UDP-galactopyranose mutase (NCU01824), Neurospora crassa

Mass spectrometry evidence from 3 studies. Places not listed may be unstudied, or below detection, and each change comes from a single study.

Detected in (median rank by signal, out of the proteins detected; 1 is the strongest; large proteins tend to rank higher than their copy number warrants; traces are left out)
• mycelium [no. 140 of 3600 (1 study)]
• cultured cells [no. 200 of 3200 (2 studies, 190 to 200)]
• conidia [no. 270 of 3600 (1 study)]